PC 33:2

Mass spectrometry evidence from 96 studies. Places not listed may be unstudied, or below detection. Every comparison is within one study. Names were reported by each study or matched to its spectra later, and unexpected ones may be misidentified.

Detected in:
• blood plasma (Homo sapiens); 14 studies
• blood plasma (Mus musculus); 8 studies
• blood serum (Homo sapiens); 6 studies
• liver (Mus musculus); 4 studies
• blood plasma (Rattus norvegicus); 4 studies
• kidney (Mus musculus); 3 studies
• sciatic nerve (Mus musculus); 3 studies
• heart (Mus musculus); 3 studies
• head (Drosophila melanogaster); 2 studies
• white adipose tissue (Homo sapiens); 2 studies
• Huh-7 Lok cells (Homo sapiens); 2 studies
• feces (Mus musculus); 2 studies
• retina (Mus musculus); 2 studies
• skeletal muscle (Mus musculus); 2 studies
• cerebral cortex (Mus musculus); 2 studies
• blood serum (Mus musculus); 2 studies
• lung airways (Mus musculus); 2 studies
• eggs (Aedes albopictus); 1 study
• bulb (Allium sativum); 1 study
• blood plasma (Bos taurus); 1 study
• uterine flush (Bos taurus); 1 study
• follicular fluid (Bos taurus); 1 study
• duodenum (Canis lupus familiaris); 1 study
• ileum (Canis lupus familiaris); 1 study
• colon (Canis lupus familiaris); 1 study
• rectum (Canis lupus familiaris); 1 study
• blood plasma (Canis lupus familiaris); 1 study
• skeletal muscle (Danio rerio); 1 study
• fruit (Fragaria x ananassa); 1 study
• MDA-MB-468 cells (Homo sapiens); 1 study
• subcutaneous adipose tissue (Homo sapiens); 1 study
• visceral adipose tissue (Homo sapiens); 1 study
• SKOV3IP1 cells (Homo sapiens); 1 study
• urine (Homo sapiens); 1 study
• bronchoalveolar lavage fluid (Homo sapiens); 1 study
• Huh7 cells (Homo sapiens); 1 study
• pancreatic cyst fluid (Homo sapiens); 1 study
• skeletal muscle (Homo sapiens); 1 study
• muscle (Homo sapiens); 1 study
• K562 cells (Homo sapiens); 1 study
• iPSC-derived cardiomyocytes (Homo sapiens); 1 study
• jejunum lumen (Homo sapiens); 1 study
• liver (Homo sapiens); 1 study
• prostate (Homo sapiens); 1 study
• 22Rv1 cells (Homo sapiens); 1 study
• HCT116 cells (Homo sapiens); 1 study
• umbilical cord blood plasma (Homo sapiens); 1 study
• cord blood plasma (Homo sapiens); 1 study
• superior frontal grey matter (Homo sapiens); 1 study
• superior frontal white matter (Homo sapiens); 1 study
• superior parietal grey matter (Homo sapiens); 1 study
• superior parietal white matter (Homo sapiens); 1 study
• A375 cells (Homo sapiens); 1 study
• MIA PaCa-2 cells (Homo sapiens); 1 study
• frontal cortex (Homo sapiens); 1 study
• blood (Homo sapiens); 1 study
• HT-1080 cells (Homo sapiens); 1 study
• leaf (Lactuca sativa); 1 study
• fruit (Malus domestica); 1 study
• juvenile whole animal (Metacarcinus magister); 1 study
• C2C12 cells (Mus musculus); 1 study
• adrenal gland (Mus musculus); 1 study
• brain (Mus musculus); 1 study
• brown adipose tissue (Mus musculus); 1 study
• ear skin (Mus musculus); 1 study
• eye (Mus musculus); 1 study
• small intestine (Mus musculus); 1 study
• white adipose tissue (Mus musculus); 1 study
• cecal contents (Mus musculus); 1 study
• proximal small intestine (Mus musculus); 1 study
• distal small intestine (Mus musculus); 1 study
• gastric antrum (Mus musculus); 1 study
• gastric corpus (Mus musculus); 1 study
• dorsal root ganglion (Mus musculus); 1 study
• epididymal adipose tissue (Mus musculus); 1 study
• blood serum (Mus musculus with Toxoplasma gondii); 1 study
• adipose tissue (Mus musculus); 1 study
• lung (Mus musculus); 1 study
• heart ventricle (Mus musculus); 1 study
• CD8+ T cells (Mus musculus); 1 study
• mPDAC1 cells (Mus musculus); 1 study
• pancreatic tumor cancer cells (Mus musculus); 1 study
• pancreatic cancer cells (Mus musculus); 1 study
• CD4+ T cells (Mus musculus); 1 study
• leaf (Ocimum basilicum); 1 study
• supraspinatus muscle (Rattus norvegicus); 1 study
• distal colon (Rattus norvegicus); 1 study
• colon (Rattus norvegicus); 1 study
• intestinal neoplasm (Rattus norvegicus); 1 study
• blood serum (Rattus norvegicus); 1 study
• hippocampus (Rattus norvegicus); 1 study
• gastrocnemius muscle (Rattus norvegicus); 1 study
• heart (Rattus norvegicus); 1 study
• lung (Rattus norvegicus); 1 study
• liver (Rattus norvegicus); 1 study
• brown adipose tissue (Rattus norvegicus); 1 study
• white adipose tissue (Rattus norvegicus); 1 study
• fruit (Solanum lycopersicum); 1 study

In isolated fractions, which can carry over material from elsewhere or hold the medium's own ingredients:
• blood plasma, HDL (Homo sapiens); 1 study
• skeletal muscle, mitochondria (Homo sapiens); 1 study
• frontal cortex, extracellular vesicles (Homo sapiens); 1 study
• gastric antrum, isolated glands (Mus musculus); 1 study
• gastric corpus, isolated glands (Mus musculus); 1 study
• gastrocnemius muscle, mitochondria (Rattus norvegicus); 1 study
• kidney cortex, mitochondria (Rattus norvegicus); 1 study

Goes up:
• blood plasma of rats | resistant starch diet vs control starch diet | 1.7x (n=7)
• blood plasma of fasted adult Beagle dogs in the tetracosactide study | tetracosactide (25 weeks) vs before treatment | 1.6x (n=6)
• serum of adult male C57BL/6 mice | deoxycholic acid in drinking water vs plain water, both on chow diet | 2.7x (n=11)
• cecal contents of germ-free mice | humanization with healthy human stool vs germ-free | 3.5x (n=4)
• eye of 8-10 week old male C57BL/6J mice | Fads2 knockout vs wild type | 1.8x (n=3)
• human K562 cells | 1000 nM methotrexate (24 h) vs vehicle | 1.9x (n=10)
• left supraspinatus muscle of rats | 10 days after rotator cuff tear vs before tear | 1.5x (n=5)
• human urine | focal segmental glomerulosclerosis vs healthy | 1.8x (n=9)

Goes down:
• blood plasma of 26-week-old female mice | alkylglycerol diet vs standard chow, in dilated cardiomyopathy | 2.3x (n=7)
• blood plasma of 26-week-old female mice | alkylglycerol diet vs standard chow, in non-transgenic mice | 2.4x (n=11)
• blood plasma of 26-week-old male mice | alkylglycerol diet vs standard chow, in dilated cardiomyopathy | 1.9x (n=8)
• blood plasma of female LDLr-/- mice | trifluoroacetate vs PBS vehicle | 1.6x (n=10)
• serum of adult male C57BL/6 mice | high-fat diet vs chow diet, both with plain water | 2.4x (n=11)
• human MDA-MB-468 breast cancer cells | 370 µM homocysteine for 8 h vs 100 µM methionine at 0 h | 1.5x (n=3)
• human MDA-MB-468 breast cancer cells | 370 µM homocysteine for 24 h vs 100 µM methionine at 0 h | 2.1x (n=4)
• human MDA-MB-468 breast cancer cells | 370 µM homocysteine for 48 h vs 100 µM methionine at 0 h | 2.3x (n=4)

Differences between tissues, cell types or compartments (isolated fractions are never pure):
• Homo sapiens | cord blood vs first trimester maternal plasma | 4.2x lower (n=44)